== SPAG7 (Sperm-associated antigen 7) in Homo sapiens (entries 1 to 286 of 572) ==

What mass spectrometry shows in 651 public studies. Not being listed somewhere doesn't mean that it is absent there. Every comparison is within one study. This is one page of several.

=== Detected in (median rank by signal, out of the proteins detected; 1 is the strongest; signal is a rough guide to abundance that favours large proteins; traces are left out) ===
colon cancer cells — no. 660 of 6100 (1 study)
telencephalic organoids — no. 800 of 5900 (1 study)
fibroblasts (Homo sapiens with Human betaherpesvirus 5) — no. 1000 of 6900 (1 study)
neurons — no. 1000 of 5800 (1 study)
double-positive cells — no. 1000 of 5800 (1 study)
chorionic villus — no. 380 of 680 (1 study)
LGG275 astrocytoma cells — no. 1100 of 5300 (1 study)
GSC456 glioblastoma stem cells — no. 1300 of 7000 (1 study)
BeWo b30 cells — no. 1000 of 4000 (1 study)
SEM cells — no. 1400 of 8100 (1 study)
RC-K8 cells — no. 1500 of 7800 (1 study)
trophectoderm-like cells — no. 1600 of 8600 (1 study)
soleus muscle — no. 1200 of 4700 (2 studies, 1000 to 1400)
neural stem cells — no. 1700 of 8400 (2 studies, 1600 to 1900)
A2780 cells — no. 1500 of 6100 (4 studies, 450 to 1800)
HCT-15 cells — no. 1500 of 5900 (2 studies, 680 to 2300)
cancer cell lines — no. 1700 of 6900 (2 studies, 900 to 2400)
VL-17A cells — no. 1600 of 6100 (1 study)
mammary xenograft tumor (Homo sapiens with Mus musculus) — no. 1900 of 8100 (1 study)
ChiPS4 cells — no. 1300 of 3900 (1 study)
myotubes — no. 1500 of 4800 (1 study)
EA.hy926 cells — no. 1900 of 7900 (2 studies)
stem cell-derived cerebral organoids — no. 1600 of 5600 (1 study)
IMR-90 cells — no. 1900 of 7500 (1 study)
KM12L4a cells — no. 1600 of 5600 (1 study)
neural progenitor cells — no. 1900 of 7300 (3 studies, 780 to 2300)
leukemic stem/progenitor cells — no. 1900 of 7800 (1 study)
Huh7 xenograft tumor (Homo sapiens with Mus musculus) — no. 1500 of 4400 (1 study)
iPSC-derived cardiomyocyte differentiation culture — no. 1500 of 4400 (1 study)
mobilized peripheral blood CD34+ cells — no. 2000 of 8300 (1 study)
H1299 cells — no. 1900 of 7300 (3 studies, 1400 to 2400)
AMO-1 cells — no. 1600 of 5300 (1 study)
mammary epithelial and breast cancer cell lines — no. 1500 of 4300 (1 study)
OV81.2 cells — no. 2000 of 7200 (1 study)
HEK293T cells (Homo sapiens with Severe acute respiratory syndrome coronavirus 2) — no. 1700 of 5200 (1 study)
HaCaT cells (Homo sapiens with Human alphaherpesvirus 1) — no. 1800 of 5800 (1 study)
A549 cells (Homo sapiens with Simian adenovirus Y25 with Severe acute respiratory syndrome coronavirus 2) — no. 1900 of 6400 (1 study)
stem cell-derived cardiomyocyte aggregates — no. 1500 of 4000 (1 study)
NT2 cells — no. 1900 of 6100 (2 studies, 1100 to 2700)
teratoma — no. 1400 of 3400 (1 study)
HMEC-1 cells — no. 1400 of 3300 (1 study)
Mast97 cells — no. 2300 of 8700 (1 study)
SNU-C5 cells — no. 2200 of 8000 (1 study)
KCNR cells — no. 2300 of 8700 (1 study)
stem cell-derived islets — no. 1700 of 4700 (1 study)
SNU-C5 cells (Homo sapiens with Escherichia coli) — no. 2400 of 9100 (1 study)
MAST109 cells — no. 2300 of 8700 (1 study)
pancreatic cancer cell lines — no. 1500 of 3500 (1 study)
A549-hACE2 cells (Homo sapiens with Severe acute respiratory syndrome coronavirus 2) — no. 2100 of 6700 (1 study)
iPSC-derived dopaminergic neurons — no. 2300 of 8800 (1 study)
A549-hACE2 cells — no. 2100 of 6700 (1 study)
aortic smooth muscle cells — no. 1800 of 5300 (1 study)
MEL202 R625G-DEG cells — no. 2300 of 7900 (1 study)
synovial fibroblasts — no. 1200 of 2200 (1 study)
pluripotent stem cells — no. 1900 of 5600 (1 study)
intrahepatic cholangiocarcinoma cell lines — no. 1300 of 2700 (1 study)
RD cells (Homo sapiens with Enterovirus A71) — no. 1300 of 2600 (1 study)
NT2-D1 cells — no. 1800 of 4800 (1 study)
hESC-derived organoids — no. 2200 of 7200 (1 study)
embryoid bodies — no. 2200 of 7200 (1 study)
SIG-M5 cells — no. 2000 of 5800 (1 study)
imBMEP-A cells — no. 1600 of 3500 (1 study)
hematopoietic stem cells — no. 1600 of 3500 (1 study)
lymphoma cell lines — no. 2600 of 9100 (1 study)
LPS141 cells — no. 2200 of 6600 (1 study)
cholangiocytes — no. 2300 of 7500 (1 study)
lymphoblastoid cells — no. 1600 of 3600 (2 studies)
kidney organoids — no. 1600 of 3500 (1 study)
iPSC-derived cardiomyocytes — no. 2100 of 6000 (5 studies, 1200 to 3100)
induced pluripotent stem cells — no. 2400 of 7500 (16 studies, middle half 1800 to 3500)
SW620 cells — no. 2200 of 6700 (4 studies, 2100 to 3000)
QBI-293 cells — no. 2300 of 7000 (1 study)
NCI-H2030 cells — no. 2200 of 6200 (1 study)
K029A cells — no. 2300 of 6600 (1 study)
SK-MEL-2 cells — no. 2300 of 6600 (1 study)
OCI cells — no. 1500 of 2900 (1 study)
JJN-3 cells — no. 2600 of 8400 (1 study)
cervical squamous cell carcinoma cells — no. 2300 of 6300 (1 study)
activated CD4+ T cells — no. 1700 of 3400 (1 study)
ABC-1 cells — no. 1700 of 3300 (1 study)
H9 embryonic stem cells — no. 2000 of 4600 (1 study)
LN-18 cells — no. 1400 of 2300 (1 study)
A549 cells — no. 2400 of 6700 (22 studies, middle half 2000 to 2800)
SQ20B cells — no. 1700 of 3200 (1 study)
RD cells — no. 2600 of 7700 (2 studies, 2500 to 2800)
T24 cells — no. 2600 of 7700 (2 studies, 2200 to 3100)
NALM-6 cells — no. 2700 of 8100 (1 study)
RS4;11 cells — no. 2300 of 5800 (1 study)
KBM-7 cells — no. 2600 of 7500 (1 study)
DLD-1 cells — no. 2700 of 7800 (4 studies, 2500 to 3300)
skeletal muscle — no. 1600 of 2800 (6 studies, 290 to 2500)
induced regulatory T cells — no. 1800 of 3500 (1 study)
melanoma cells — no. 2600 of 7400 (1 study)
retinal pigment epithelium — no. 2600 of 7100 (1 study)
BEAS-2B cells — no. 2200 of 5100 (2 studies, 1700 to 2700)
HAP1 cells — no. 2600 of 7100 (9 studies, middle half 1600 to 3000)
SET-2 cells — no. 2400 of 5900 (1 study)
Merkel cell carcinoma xenograft tumor (Homo sapiens with Mus musculus) — no. 3200 of 11000 (1 study)
JSQ-3 cells — no. 1800 of 3300 (1 study)
NB1 cells — no. 2900 of 8300 (2 studies, 2500 to 3200)
GP2d cells — no. 2500 of 6200 (1 study)
naive pluripotent stem cells — no. 2100 of 4300 (1 study)
SH-SY5Y cells — no. 2700 of 7500 (12 studies, middle half 2100 to 2900)
LUHMES cells — no. 2200 of 4700 (2 studies, 2000 to 2400)
SK-N-BE(2) cells — no. 2600 of 6600 (2 studies, 2300 to 2900)
Kasumi-1 cells — no. 2100 of 4200 (3 studies, 1900 to 3300)
A549 cells (Homo sapiens with Influenza A virus) — no. 2700 of 7100 (4 studies, 2300 to 3700)
RPE1 cells — no. 2300 of 5100 (2 studies, 1800 to 2800)
iPS cells — no. 2000 of 3800 (4 studies, 1700 to 2200)
RERF-LC-KJ cells — no. 1900 of 3300 (1 study)
iPSC-derived neuronal cells — no. 2900 of 7600 (1 study)
Flp-In T-REx 293 cells — no. 3000 of 8300 (1 study)
Ramos cells — no. 2700 of 6600 (3 studies, 2600 to 3400)
A549 cells (Homo sapiens with Influenza B virus) — no. 2400 of 5300 (1 study)
Jurkat cells — no. 2700 of 6500 (14 studies, middle half 1900 to 3400)
heart left ventricle — no. 2700 of 6800 (2 studies, 2400 to 3000)
prostate cancer cells — no. 3200 of 9600 (1 study)
HLE-B3 cells — no. 2300 of 4600 (1 study)
HepG2 cells — no. 2900 of 7400 (14 studies, middle half 2500 to 3300)
peripheral blood mononuclear cells — no. 2600 of 6300 (3 studies, 2300 to 3900)
iPSC-derived retinal pigment epithelium — no. 2900 of 7600 (1 study)
1BR3-hTERT cells — no. 2900 of 7400 (1 study)
pancreatic cancer cells — no. 2700 of 6300 (3 studies, 2600 to 3300)
LX-2 cells — no. 2900 of 7300 (2 studies, 2600 to 3100)
HaCaT cells — no. 2800 of 7100 (4 studies, 1800 to 3300)
MRC-5 cells (Homo sapiens with Simian adenovirus Y25 with Severe acute respiratory syndrome coronavirus 2) — no. 2600 of 5900 (1 study)
DAOY cells — no. 2600 of 5900 (2 studies, 2300 to 2900)
embryonic stem cells — no. 2900 of 7200 (5 studies, 1500 to 3100)
UT-7 cells — no. 2600 of 5900 (1 study)
skin fibroblasts — no. 2600 of 5700 (3 studies, 960 to 3100)
SCC61 cells — no. 2000 of 3300 (1 study)
MM.1S cells — no. 2600 of 5900 (7 studies, 2400 to 3800)
CD4+CCR6+ T cells — no. 2400 of 5000 (1 study)
OCI-AML2 cells — no. 2500 of 5200 (2 studies, 2000 to 3000)
lung microvascular endothelial cells — no. 2300 of 4600 (1 study)
MCF-7 cells — no. 2700 of 6100 (18 studies, middle half 2000 to 3100)
urothelial cells (Homo sapiens with BK polyomavirus) — no. 3000 of 7500 (1 study)
SW1990 cells — no. 2900 of 7000 (1 study)
neural stem cell spheroids — no. 1800 of 2600 (1 study)
AC16 cells (Homo sapiens with Severe acute respiratory syndrome coronavirus 2) — no. 2300 of 4400 (1 study)
OCI-AML5 cells — no. 2700 of 5900 (1 study)
SD-1 cells — no. 2600 of 5700 (1 study)
luminal progenitor cells — no. 2700 of 5800 (1 study)
urothelial cells — no. 3000 of 7500 (1 study)
naive T cells — no. 2600 of 5400 (1 study)
HFFF2 cells — no. 2900 of 6700 (1 study)
aortic endothelial cells — no. 2800 of 6100 (2 studies, 2200 to 3400)
T-ALL cells — no. 3000 of 7500 (1 study)
hTERT RPE-1 cells — no. 3000 of 7100 (3 studies, 2100 to 3500)
podocytes — no. 1900 of 2900 (1 study)
HFFF2 cells (Homo sapiens with Human betaherpesvirus 5) — no. 2900 of 6800 (1 study)
HK-2 cells (Homo sapiens with Severe acute respiratory syndrome coronavirus 2) — no. 2300 of 4300 (1 study)
iPSC-derived myoblasts — no. 2700 of 5700 (1 study)
renal proximal tubular epithelial cells (Homo sapiens with BK polyomavirus) — no. 3100 of 7500 (1 study)
T cells — no. 2500 of 4800 (4 studies, 1500 to 2800)
HEK293T cells — no. 2800 of 6200 (27 studies, middle half 2100 to 3300)
brain endothelial cells — no. 3300 of 8500 (1 study)
umbilical vein endothelial cells — no. 2800 of 5900 (3 studies, 830 to 3600)
HEK293 cells — no. 3000 of 7100 (30 studies, middle half 2000 to 3500)
LS174T cells — no. 2800 of 6000 (1 study)
NCI-H929 cells — no. 3300 of 8500 (1 study)
renal proximal tubular epithelial cells — no. 3200 of 7500 (1 study)
MV4-11 cells — no. 2900 of 6300 (6 studies, 1900 to 3700)
MRC-5 cells — no. 2800 of 5900 (1 study)
SW480 cells — no. 3100 of 7400 (6 studies, 2200 to 3500)
skin — no. 2700 of 5400 (1 study)
endothelial colony forming cells — no. 3400 of 8300 (1 study)
HCT116 cells — no. 2900 of 6000 (22 studies, middle half 2600 to 3200)
HT-1080 cells — no. 2600 of 5000 (5 studies, 820 to 4700)
A549 cells (Homo sapiens with Severe acute respiratory syndrome coronavirus 2) — no. 2500 of 4500 (3 studies, 2400 to 2900)
iPSC-derived microglia — no. 3000 of 6500 (1 study)
A375 cells — no. 2900 of 6000 (12 studies, middle half 2300 to 3200)
OCI-Ly1 cells — no. 3300 of 7900 (1 study)
kidney cortex — no. 2900 of 6200 (1 study)
iPSC-derived midbrain dopaminergic neurons — no. 3100 of 6800 (2 studies, 2800 to 3300)
A549-ACE2 cells (Homo sapiens with Severe acute respiratory syndrome-related coronavirus) — no. 2800 of 5700 (1 study)
MO3.13 cells — no. 2100 of 3100 (1 study)
dermal fibroblasts — no. 3200 of 7100 (2 studies, 2300 to 4000)
pancreatic duct-like organoids — no. 2700 of 5200 (2 studies, 2500 to 2900)
brain organoids (Homo sapiens with Oropouche virus) — no. 2700 of 5200 (1 study)
HEK293 Flp-In cells — no. 3400 of 8400 (1 study)
articular chondrocytes — no. 3200 of 7200 (1 study)
KM12SM cells — no. 3100 of 6700 (1 study)
VCaP cells — no. 3000 of 6300 (2 studies, 2100 to 3800)
H460 cells — no. 3000 of 6500 (1 study)
U2OS cells — no. 3200 of 7000 (8 studies, middle half 2800 to 4200)
SNU-423 cells — no. 3100 of 6600 (1 study)
HEK293A cells — no. 2500 of 4400 (1 study)
fibroblasts (Homo sapiens with Murine respirovirus) — no. 3200 of 7300 (1 study)
HMC3 cells — no. 3400 of 8100 (2 studies, 2000 to 4800)
CD34+ bone marrow cells — no. 2400 of 4100 (1 study)
head and neck squamous cell carcinoma tumor — no. 3600 of 9200 (1 study)
granulosa cells — no. 2900 of 5700 (1 study)
AML blasts — no. 2900 of 5800 (2 studies, 2700 to 3100)
MD55A3 cells — no. 3300 of 7700 (1 study)
T2 cells — no. 2600 of 4700 (1 study)
293T cells — no. 3300 of 7600 (1 study)
293T cells (Homo sapiens with Severe acute respiratory syndrome coronavirus 2) — no. 3300 of 7600 (1 study)
HUVEC — no. 3300 of 7500 (4 studies, 2900 to 3700)
NCI-H23 cells — no. 3000 of 6100 (2 studies, 1400 to 4600)
fibroblasts — no. 3100 of 6800 (3 studies, 1500 to 3300)
kidney endothelial cells — no. 3500 of 8500 (1 study)
cultured cancer cells — no. 3500 of 8300 (1 study)
Ishikawa cells — no. 2800 of 5400 (2 studies, 2300 to 3300)
HFFF-TERT fibroblasts — no. 3200 of 6900 (2 studies, 2800 to 3600)
mature monocyte-derived dendritic cells — no. 2400 of 3800 (1 study)
iPSC-derived midbrain progenitor cells — no. 3100 of 6700 (1 study)
U1 cells (Homo sapiens with Human immunodeficiency virus 1) — no. 3100 of 6400 (1 study)
SK-N-BE(2)-C cells — no. 2700 of 4700 (1 study)
Mono-Mac-6 cells — no. 3000 of 6000 (1 study)
A375R cells — no. 2900 of 5600 (1 study)
memory T cells — no. 2900 of 5500 (1 study)
OCI-AML3 cells — no. 2600 of 4500 (2 studies, 1800 to 3400)
WM239A cells — no. 3300 of 7200 (1 study)
microglia — no. 3300 of 7200 (1 study)
primary hepatocytes — no. 2900 of 5400 (2 studies, 2200 to 3500)
lung — no. 3600 of 8800 (3 studies, 3200 to 4200)
iPSC-derived cardiac cells — no. 3200 of 6800 (1 study)
SNU-387 cells — no. 3100 of 6300 (2 studies, 3000 to 3200)
NBL-S cells — no. 2400 of 3900 (1 study)
Huh7 cells — no. 3400 of 7600 (7 studies, 1900 to 4700)
cultured breast cell line — no. 3300 of 6900 (1 study)
HGEK-16 gingival keratinocytes (Homo sapiens with Aggregatibacter aphrophilus with Aggregatibacter actinomycetemcomitans) — no. 2300 of 3300 (1 study)
Flp-In 293 cells — no. 3400 of 7700 (1 study)
RKO cells — no. 3300 of 7100 (4 studies, 2700 to 4200)
cerebral organoids — no. 3200 of 6800 (5 studies, 2700 to 5400)
Expi293F cells — no. 2300 of 3400 (1 study)
Hs 578T cells — no. 3000 of 5600 (2 studies, 1900 to 4000)
UM-UC-3 cells — no. 2800 of 5200 (1 study)
lentoid bodies — no. 3700 of 8700 (1 study)
Panc-1 cells — no. 3200 of 6600 (5 studies, 2000 to 4100)
hepatic progenitor cells — no. 2300 of 3400 (1 study)
MIA PaCa-2 cells — no. 3100 of 6100 (7 studies, 2200 to 5800)
lung endothelial cells — no. 3700 of 8500 (1 study)
K562 cells — no. 3300 of 6900 (17 studies, middle half 2800 to 3500)
A-498 cells — no. 3400 of 7400 (1 study)
BLM cells — no. 3500 of 7700 (1 study)
U937 cells — no. 3000 of 5800 (5 studies, 2600 to 3400)
MCF10A cells — no. 3400 of 7300 (4 studies, 2400 to 3900)
dermal microvascular endothelial cells — no. 3300 of 6700 (2 studies, 3200 to 3400)
MDA-MB-231 cells — no. 3000 of 5700 (21 studies, middle half 1900 to 3400)
SCC13 cells — no. 2600 of 4400 (1 study)
RPMI-8226 cells — no. 3100 of 6200 (2 studies, 3000 to 3300)
colon organoids — no. 3500 of 7500 (1 study)
KM12C cells — no. 3300 of 6800 (1 study)
glioblastoma cells — no. 3700 of 8700 (2 studies, 2500 to 4900)
monocyte-derived macrophages — no. 3100 of 5800 (2 studies, 3000 to 3100)
right atrium — no. 2900 of 5200 (2 studies, 2700 to 3100)
mesenchymal stem cells — no. 3300 of 6900 (2 studies, 2300 to 4400)
EBC-1 cells — no. 2800 of 5000 (2 studies, 1800 to 3900)
left ventricle — no. 3200 of 6200 (3 studies, 2900 to 3700)
EOL-1 cells — no. 3100 of 5900 (1 study)
HUVEC-CS cells — no. 3100 of 5900 (1 study)
LOUCY cells — no. 2400 of 3600 (1 study)
LP-1 cells — no. 3700 of 8100 (1 study)
TEX cells — no. 3300 of 6800 (1 study)
GAMG cells — no. 3500 of 7400 (1 study)
colorectal adenoma — no. 2900 of 5200 (2 studies, 2900 to 3000)
low-grade serous ovarian carcinoma cell lines — no. 3000 of 5500 (1 study)
HFFF-TERT fibroblasts (Homo sapiens with Vaccinia virus) — no. 3400 of 6900 (2 studies, 2900 to 3900)
Hep3B2.1-7 cells — no. 3300 of 6600 (1 study)
TT cells — no. 3700 of 8100 (1 study)
kidney — no. 2700 of 4500 (1 study)
AC16 cells — no. 3300 of 6500 (2 studies, 2600 to 4000)
jejunal enteroids — no. 3300 of 6700 (1 study)
cardiac organoids — no. 3000 of 5200 (2 studies, 2100 to 3800)
coronary artery endothelial cells — no. 2800 of 4800 (2 studies, 2400 to 3200)
BT-474 cells — no. 3200 of 6100 (3 studies, 1500 to 3400)
SKOV3-IP1 cells — no. 3300 of 6300 (1 study)
DU145 cells — no. 3200 of 6200 (2 studies, 3000 to 3400)
HEL92.1.7 cells — no. 3100 of 5800 (1 study)
AML cells — no. 3200 of 6000 (3 studies, 1900 to 3500)
OVCAR-3 cells — no. 3800 of 8700 (2 studies, 2900 to 4800)
HFFF-TERT fibroblasts (Homo sapiens with human cytomegalovirus) — no. 3500 of 7300 (1 study)
BE(2)-C cells — no. 3600 of 7400 (1 study)
MFM223 and MDA-MB-231 cells — no. 3500 of 6900 (1 study)
SK-MEL-147 cells — no. 3700 of 8000 (1 study)
brain microvascular endothelial cells — no. 2900 of 4900 (5 studies, 2200 to 3200)
T47D cells — no. 3200 of 5900 (3 studies, 1500 to 4100)
CD8+ CAR-T cells — no. 3300 of 6400 (1 study)
MOLM-13 cells — no. 3600 of 7600 (2 studies, 3600 to 3700)
22Rv1 cells — no. 3100 of 5600 (6 studies, 1800 to 3900)
trophoblast stem cells — no. 3000 of 5200 (2 studies)
IGROV1 cells — no. 3000 of 5200 (1 study)
induced neurons — no. 3400 of 6700 (4 studies, 2100 to 5000)
HBEC3-KT cells — no. 2900 of 4600 (1 study)